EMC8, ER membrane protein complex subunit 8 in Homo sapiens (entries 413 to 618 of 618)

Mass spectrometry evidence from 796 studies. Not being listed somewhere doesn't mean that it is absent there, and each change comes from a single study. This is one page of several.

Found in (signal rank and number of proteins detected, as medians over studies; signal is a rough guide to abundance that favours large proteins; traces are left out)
  ES-2 cells | #2900 of 4800 (1 study)
  iPSC-derived astrocytes | #3400 of 6800 (4 studies, 2200 to 3500)
  Kasumi-1 cells | #3000 of 5200 (2 studies, 3000 to 3100)
  OVCAR-8 cells | #3300 of 6300 (2 studies, 3000 to 3700)
  LUHMES cells | #2900 of 4700 (2 studies, 2300 to 3500)
  melanoma | #3600 of 7300 (3 studies, 1800 to 4400)
  LS180 cells | #4400 of 11000 (1 study)
  BT40 cells | #2900 of 4600 (1 study)
  enteroids | #3300 of 6300 (1 study)
  DAOY cells | #3500 of 7000 (1 study)
  bronchial epithelial cells (Homo sapiens with Severe acute respiratory syndrome coronavirus 2) | #3100 of 5400 (1 study)
  iPSC-derived endothelial cells | #3500 of 6700 (1 study)
  primary hepatocytes | #3100 of 5400 (2 studies, 2800 to 3500)
  gingival fibroblasts (Homo sapiens with Human alphaherpesvirus 1) | #3000 of 5200 (1 study)
  right atrium | #3100 of 5200 (2 studies, 2900 to 3300)
  CA1 region of hippocampus | #3100 of 5300 (1 study)
  Mono-Mac-6 cells | #3300 of 6000 (1 study)
  colon cancer cells | #3400 of 6100 (1 study)
  pancreatic tumor | #3900 of 8200 (2 studies, 2500 to 5300)
  PLB-985 cells | #3300 of 5900 (1 study)
  HEK293 Flp-In cells | #4000 of 8400 (1 study)
  white matter | #3600 of 6900 (1 study)
  entorhinal cortex | #3000 of 4800 (1 study)
  451Lu cells | #2700 of 4000 (1 study)
  iPSC-derived astrocytes (Homo sapiens with JC polyomavirus) | #3800 of 7600 (1 study)
  ME-1 cells | #3300 of 5800 (1 study)
  HEK293A cells | #2900 of 4400 (1 study)
  SD-1 cells | #3300 of 5700 (1 study)
  COR-L24 cells | #4000 of 8500 (1 study)
  subcutaneous adipose tissue | #3000 of 4800 (2 studies, 2700 to 3400)
  RPMI-8226 cells | #3500 of 6200 (2 studies, 2400 to 4500)
  granulosa cells | #3000 of 4600 (1 study)
  liver | #3200 of 5100 (10 studies, middle half 2600 to 3900)
  prostate cancer organoids | #3700 of 7100 (1 study)
  mesangial cells | #3700 of 6800 (1 study)
  QBI-293 cells | #3700 of 7000 (1 study)
  pancreatic cancer cells | #3700 of 7000 (2 studies, 3500 to 4000)
  EOL-1 cells | #3400 of 5900 (1 study)
  lymphoma cell lines | #4300 of 9100 (1 study)
  cultured breast cell line | #3800 of 6900 (1 study)
  giant cell tumor of bone cells | #3800 of 7000 (1 study)
  perirhinal cortex | #3200 of 4900 (1 study)
  hippocampus | #3200 of 5000 (2 studies, 3000 to 3500)
  liver spheroids | #3500 of 5900 (1 study)
  BT-549 cells | #3500 of 5900 (4 studies, 1800 to 3700)
  iPSC-derived cardioids | #3100 of 4600 (1 study)
  HepAD38 cells | #3000 of 4400 (1 study)
  MEG-01 cells | #3900 of 7400 (1 study)
  osteoblasts | #3900 of 7100 (1 study)
  hepatocytes | #3100 of 4500 (1 study)
  KM12L4a cells | #3500 of 5600 (1 study)
  KBM-7 cells | #4100 of 7500 (1 study)
  ovarian tumor | #4300 of 8100 (2 studies, 3400 to 5100)
  Ewing sarcoma xenograft tumors (Homo sapiens with Mus musculus) | #3500 of 5600 (1 study)
  kidney cortex | #3700 of 6200 (1 study)
  A673 cells | #3800 of 6300 (1 study)
  fibroblasts (Homo sapiens with Murine respirovirus) | #4100 of 7300 (1 study)
  HFFF-TERT fibroblasts (Homo sapiens with human cytomegalovirus) | #3600 of 5800 (1 study)
  PSN1 cells | #4500 of 8900 (1 study)
  brain microvascular endothelial cells | #3400 of 5100 (4 studies, 2600 to 3800)
  MM6 cells | #3700 of 5900 (1 study)
  thoracic aorta | #4000 of 6800 (1 study)
  GP2d cells | #3800 of 6200 (1 study)
  iPSC-derived cortical neurons | #3600 of 5500 (2 studies, 3100 to 4000)
  cerebral cortex | #3600 of 5600 (3 studies, 3600 to 3800)
  NCI-H1568 cells | #4100 of 7200 (1 study)
  umbilical vein endothelial cells | #3600 of 5600 (2 studies, 3600 to 3700)
  SK-N-BE(2) cells (Homo sapiens with Human alphaherpesvirus 3) | #3600 of 5600 (1 study)
  peripheral blood leukemia cells | #3700 of 5800 (1 study)
  IGROV1 cells | #3500 of 5200 (1 study)
  BJ-5ta cells | #3900 of 6400 (1 study)
  skull | #3500 of 5100 (1 study)
  intestinal epithelial cell monolayers | #3700 of 5500 (1 study)
  OCI-Ly1 cells | #4400 of 7900 (1 study)
  SaOS-2 cells | #4100 of 7000 (1 study)
  urothelial cells (Homo sapiens with BK polyomavirus) | #4300 of 7500 (1 study)
  organotypic epidermis | #4100 of 6700 (1 study)
  hepatic stellate cells | #4000 of 6400 (1 study)
  T-ALL cells | #4300 of 7500 (1 study)
  HFF-1 cells | #3700 of 5400 (3 studies, 1600 to 4200)
  head and neck squamous cell carcinoma tumor | #4800 of 9200 (1 study)
  urothelial cells | #4400 of 7500 (1 study)
  EGI-1 cells | #3800 of 5800 (1 study)
  RC-K8 cells | #4500 of 7800 (1 study)
  renal proximal tubular epithelial cells | #4400 of 7500 (1 study)
  pelvis | #3800 of 5400 (1 study)
  renal proximal tubular epithelial cells (Homo sapiens with BK polyomavirus) | #4500 of 7500 (1 study)
  synovial fibroblasts | #4000 of 6000 (1 study)
  midbrain organoids | #4300 of 6300 (1 study)
  cultured cancer cells | #5000 of 8300 (1 study)
  synovial membrane | #4600 of 7000 (1 study)
  liver sinusoidal endothelial cells | #4600 of 6800 (1 study)
  mammary xenograft tumor (Homo sapiens with Mus musculus) | #5100 of 8300 (1 study)
  JJN-3 cells | #5200 of 8400 (1 study)
  breast | #4900 of 7300 (1 study)
  NCI-H929 cells | #5400 of 8500 (1 study)
  MAST109 cells | #5800 of 8700 (1 study)
  Mast97 cells | #5800 of 8700 (1 study)
  KCNR cells | #6000 of 8700 (1 study)

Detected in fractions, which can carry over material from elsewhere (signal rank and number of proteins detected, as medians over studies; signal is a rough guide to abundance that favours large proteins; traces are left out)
  HEK293T cells, SEC61b-positive ER membrane vesicles | #170 of 1700 (1 study)
  P493-6 cells, membranes | #400 of 2700 (1 study)
  HEK293T cells, REEP5-positive ER membrane vesicles | #540 of 3700 (1 study)
  HEK293F cells, microsomes | #580 of 3500 (1 study)
  neuroblastoma xenograft, plasma membrane | #660 of 4300 (1 study)
  NB-EBC1 cells, plasma membrane | #750 of 5000 (1 study)
  MDA-MB-231 cells, membranes | #740 of 4300 (1 study)
  HEK293T cells, gel filtration complex fractions | #460 of 1500 (1 study)
  SH-SY5Y cells, plasma membrane | #840 of 4600 (1 study)
  K562 cells, mitochondria insoluble fraction | #640 of 2700 (1 study)
  HEK293 cells, nucleoplasm | #830 of 4000 (1 study)
  HEK293T cells, mitochondria | #700 of 2800 (2 studies, 650 to 750)
  HEK293 cells, mitochondria | #1100 of 7000 (2 studies, 950 to 1300)
  NGP cells, plasma membrane | #1000 of 5500 (1 study)
  SK-N-AS cells, plasma membrane | #940 of 4400 (1 study)
  retinal pigment epithelium, mitochondria-enriched fraction | #940 of 4100 (1 study)
  HEK293T cells, microsomes | #1100 of 5600 (1 study)
  IMR-5 cells, plasma membrane | #1000 of 4500 (1 study)
  Kelly cells, plasma membrane | #1000 of 3400 (1 study)
  PC-3 cells, membranes | #1200 of 4600 (1 study)
  glioblastoma cells, mitochondria-associated membranes | #1600 of 7500 (1 study)
  SK-N-BE(2)-C cells, plasma membrane | #1300 of 4900 (1 study)
  A549 cells, early endosomes (Homo sapiens with Influenza A virus) | #1900 of 7400 (1 study)
  engineered vascular tissue, ECM-enriched extract (guanidine) | #2000 of 7800 (1 study)
  A549 cells, late endosomes (Homo sapiens with Influenza A virus) | #2100 of 7200 (1 study)
  engineered vascular tissue, soluble extract | #2300 of 8100 (1 study)

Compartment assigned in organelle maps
  endoplasmic reticulum | Flp-In 293 cells, MRC-5 cells, fibroblasts, U2OS cells, liver, HEK293 cells, SGBS adipocytes, THP-1 cells, iNeurons, CFBE41o- cells, A549 cells

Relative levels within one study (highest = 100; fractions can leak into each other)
  HCC1937 cells 100, BT-549 cells 70, MDA-MB-468 cells 64, HCC2157 cells 61, down to MDA-MB-231 cells 54
  HL-60 cells 100, ML-2 cells 78, NB4 cells 78, KG-1 cells 77, down to MM6 cells 37
  SU.86.86 cells 100, KYSE-270 cells 71, TT cells 36, COR-L24 cells 28
  MCF7 cells 100, BLM cells 68, K562 cells 64, LPS141 cells 64, down to Jurkat cells 44
  SW1990 cells 100, Panc 10.05 cells 89, HPAC cells 87, PANC-1 cells 78, down to MIA PaCa-2 cells 44
  MCF10A cells 100, BT-549 cells 75, MDA-MB-231 cells 26
  fractions of HEK293T cells: REEP5-positive ER membrane vesicles 100, microsomes 12, whole 4
  fractions of HEK293T cells: SEC61b-positive ER membrane vesicles 100, microsomes 16, whole 7
  fractions of MDA-MB-231 cells: blebbisomes 100, large extracellular vesicles 91, motile vesicles 81, small extracellular vesicles 6

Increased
  EBV infection (2 days) vs uninfected [primary B cells isolated from human peripheral blood and cultured]: 1.3× (n=3)
  EBV infection (4 days) vs uninfected [primary B cells isolated from human peripheral blood and cultured]: 1.8× (n=3)
  EBV infection (7 days) vs uninfected [primary B cells isolated from human peripheral blood and cultured]: 1.8× (n=3)
  EBV infection (14 days) vs uninfected [primary B cells isolated from human peripheral blood and cultured]: 2× (n=3)
  EBV infection (28 days) vs uninfected [primary B cells isolated from human peripheral blood and cultured]: 2.1× (n=3)
  cortical organoids (BrainPhys medium) vs undifferentiated iPSCs [10-week cortical organoids differentiated from human induced pluripotent stem cells vs human induced pluripotent stem cells (UCLiOO017-A-1 line)]: 1.9× (n=3)
  Torin plus ATR inhibitor vs Torin alone [cultured human cells (FamC set)]: 1.4× (n=4)
  Alzheimer's disease (Braak 4-6) vs non-demented controls (Braak 0-3) [frontal cortex tissue homogenates from human donors]: 1.6× (n=30)
  Torin2 (24 h) vs DMSO [human HMC3 microglial cells]: 1.7× (n=3)
  MERS-CoV infection (24 h) vs mock [human Huh7 hepatoma cells]: 1.5× (n=3)
  Inflachromene (5 days) vs untreated [proliferative early-passage human IMR90 lung fibroblasts]: 1.9× (n=3)
  FAM134A/B/C, TEX264 and CCPG1 quintuple knockout vs wild type [day-12 induced neurons derived from human H9 embryonic stem cells]: 1.3× (n=3)
  ATG12 knockout vs wild type [day-12 induced neurons derived from human H9 embryonic stem cells]: 1.6× (n=3)
  JC polyomavirus infection (day 21) vs mock infection [small extracellular vesicles from the supernatant of human iPSC-derived astrocytes]: 2.4× (n=4)
  JC polyomavirus infection (day 28) vs mock infection [small extracellular vesicles from the supernatant of human iPSC-derived astrocytes]: 2.1× (n=4)
  day 3 vs day 0 of doxycycline-induced NGN3 differentiation [human NGN3-inducible iPSC-derived neurons (NGN3m line) differentiated in culture]: 1.5× (n=3)
  day 4 of differentiation vs day 0 iPSCs [human Ff-I01 iPSCs differentiated into hepatocyte-like cells in 2D culture]: 1.5× (n=2)
  day 7 of differentiation vs day 0 iPSCs [human Ff-I01 iPSCs differentiated into hepatocyte-like cells in 2D culture]: 2.5× (n=3)
  day 9 of differentiation vs day 0 iPSCs [human Ff-I01 iPSCs differentiated into hepatocyte-like cells in 2D culture]: 1.8× (n=3)
  CTL019 CAR-T cells (3 days) vs no CAR-T cells, non-targeting control [human JeKo-1 mantle cell lymphoma cells with CRISPR activation]: 1.8× (n=3)
  cisplatin-resistant vs cisplatin-sensitive [human MDA-MB-231 triple-negative breast cancer cells]: 1.5× (n=3)
  10 µM TBBPA vs DMSO (8 days) [in vitro differentiated human SGBS adipocytes]: 1.6× (n=4)
  differentiated vs undifferentiated, wild type [human SH-SY5Y neuroblastoma cells]: 1.6× (n=3)
  retinoic acid in 10% FBS for 6 days vs undifferentiated [human SH-SY5Y neuroblastoma cells]: 1.6× (n=3)
  differentiation for 10 days vs undifferentiated, wild type [human SH-SY5Y neuroblastoma cells]: 1.8× (n=3)
  Semliki Forest virus infection vs mock [human THP-1 cells]: 1.9× (n=4)
  MVA infection (12 h) vs mock-infected (12 h) [PMA-differentiated human THP-1 macrophages]: 1.5× (n=2)
  MVA infection with cytosine arabinoside (12 h) vs mock-infected (12 h) [PMA-differentiated human THP-1 macrophages]: 1.4× (n=2)
  PMA-differentiated M0 macrophages vs undifferentiated THP-1 monocytes [PMA-differentiated human THP-1 macrophages vs human THP-1 cells]: 2.4× (n=3)

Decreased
  22Rv1 prostate cancer cells vs benign RWPE-1 cells, both in MEM [human 22Rv1 prostate cancer cells vs human RWPE-1 benign prostate epithelial cells]: 1.8× (n=3)
  dBET6-resistant vs parental [human A1847 ovarian cancer cells]: 2.4× (n=4)
  thalidomide-degrader-resistant vs parental [human A1847 ovarian cancer cells]: 2.7× (n=4)
  7 days storage vs immediate processing, citrate tube [large extracellular vesicles isolated from blood plasma of healthy adults]: quantified only in Citrate 0 d (n=3)
  CHIP knockout vs wild type, both with DMSO [human cultured cell line]: 1.7× (n=3)
  Torin vs DMSO [cultured human cells (FamC set)]: 1.5× (n=4)
  conversion into adipocyte-like cells vs non-converted fibroblasts [normal human dermal fibroblasts cultured in vitro]: 1.5× (n=6)
  MDA-MB-231 triple-negative breast cancer cells vs non-tumorigenic MCF-10A cells [human MDA-MB-231 breast cancer cells vs human MCF-10A breast epithelial cells]: 3.8× (n=9)
  radioresistant OE33R vs parental radiosensitive OE33P [human OE33 oesophageal adenocarcinoma cells]: 1.8× (n=4)
  H2O2 (60 min) vs untreated [chromatin fraction of human U2OS cells]: 1.7× (n=4)
  reconditioning with whole blood vs decellularized [tissue-engineered human veins]: 1.4× (n=15)

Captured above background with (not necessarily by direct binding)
  TXNDC15-GFP pull-down vs control IP [GFP pull-downs from human cultured epithelial cells]: quantified only in TXNDC15-GFP IP (n=2)
  Kir2.1 Δ314-315 mutant BioID vs transmembrane control BioID [BirA*-FLAG bait BioID streptavidin pull-downs from human Flp-In T-REx 293 cells]: 5.3× (n=3)
  TurboID-CFTR WT pull-down vs non-transfected cells [streptavidin pull-downs of biotinylated proteins from human HEK293 cells]: quantified only in TurboID-CFTR WT (n=4)
  FAM134B BiCAP pull-down vs control vector pull-down [anti-GFP BiCAP pull-downs from human HEK293T cells co-expressing V1 and V2 constructs]: 3.5× (n=3)
  FAM134B BiCAP pull-down vs control vector pull-down, both with Torin 1 [anti-GFP BiCAP pull-downs from human HEK293T cells co-expressing V1 and V2 constructs]: 4.2× (n=3)
  SFB-FAM134B pull-down vs SFB-empty pull-down, both with non-targeting siRNA [pull-downs of SFB-tagged proteins from human HEK293T cells]: 2.2× (n=3)
  GPER1-APEX2 proximity labelling vs APEX2-NES control [streptavidin pull-downs of biotinylated proteins from human HEK293T cells transiently expressing APEX2 fusion proteins]: 2.8× (n=3)
  PLD3-FLAG pull-down vs untagged PLD3 control [anti-FLAG pull-downs from human HEK293T cells co-expressing PLD3 and FICD]: quantified only in PLD3-FLAG bait (n=3)
  TurboID-TMEM120A vs TurboID-NES [streptavidin pull-downs from ER membrane fractions of human HEK293T cells treated with oleic acid]: 23× (n=3)
  IRE1α-TurboID vs V5-TurboID control, both with DMSO [streptavidin pull-downs of biotinylated proteins from human HMC-1.2 mast cell leukemia cells expressing IRE1α-TurboID vs streptavidin pull-downs of biotinylated proteins from human HMC-1.2 mast cell leukemia cells expressing V5-TurboID]: quantified only in IRE1a DMSO (n=3)
  Kv1.3-TurboID fusion pull-down vs non-TurboID control pull-down [streptavidin pull-downs of biotinylated proteins from human Jurkat T cells]: quantified only in Kv1.3-TurboID (n=3)
  StcE E447D pull-down vs unenriched lysate [StcE E447D mucin pull-downs from human K562 leukemia cell lysate vs human K562 leukemia cell lysate]: 8.5× (n=3)
  673A-Ald probe pull-down vs DMSO no-probe control [streptavidin pull-downs from human cells with doxycycline-induced NRAS Q61R expression after 14 days of senescence induction]: quantified only in 673A-Ald probe (n=4)
  HILPDA-TurboID pull-down vs NES-TurboID pull-down [streptavidin pull-downs from human RCC4 clear cell renal carcinoma cells expressing TurboID fusions]: quantified only in HILPDA bait (n=2)
  Env BioID vs negative control [BioID proximity-labelled proteins from human T-REx HEK293 cells]: 6× (n=4)
  NS2A BioID vs negative control [BioID proximity-labelled proteins from human T-REx HEK293 cells]: 17× (n=3)
  NS2B BioID vs negative control [BioID proximity-labelled proteins from human T-REx HEK293 cells]: 9.8× (n=4)
  NS4A BioID vs negative control [BioID proximity-labelled proteins from human T-REx HEK293 cells]: 18× (n=4)
  NS4B BioID vs negative control [BioID proximity-labelled proteins from human T-REx HEK293 cells]: 13× (n=4)

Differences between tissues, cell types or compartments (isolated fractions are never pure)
  blood outgrowth endothelial cells vs umbilical vein endothelial cells, both untreated [Homo sapiens]: 1.6× higher (n=3)
  membrane/organelle fraction vs cytosol, resting cells [Homo sapiens CD4+ T cells]: 2× higher (n=3)
  isolated cerebral vessels vs bulk cortical tissue [cortical brain tissue of healthy adult humans]: 3.1× higher (n=4)
  nuclear vs cytoplasmic fraction, mock-infected [Homo sapiens foreskin fibroblasts]: 2.4× higher (n=3)
  plasma membrane vs crude membrane in HBMEC/ciB cells [Homo sapiens HBMEC/ciB cells]: 1.8× lower (n=3)
  plasma membrane vs crude membrane in hCMEC/D3 cells [Homo sapiens hCMEC/D3 cells]: 1.8× lower (n=3)
  microsomes vs cell lysate [human HEK293T cells expressing cleavable epitope-tagged REEP5]: 2.8× higher (n=3)
  microsomes vs cell lysate [human HEK293T cells expressing cleavable epitope-tagged SEC61b]: 2.2× higher (n=3)
  HT-29 cells vs iPSCs [Homo sapiens]: 1.6× higher (n=3)
  blood vessels vs alveoli [laser-microdissected formalin-fixed paraffin-embedded lung sections from people with idiopathic pulmonary fibrosis]: 3.1× higher (n=3)
  MoVes vs small EVs [extracellular vesicles from human MDA-MB-231 breast cancer cells]: 13× higher (n=3)
  fibroblast-like synoviocytes vs mesenchymal stromal cells [Homo sapiens]: 2× lower (n=5)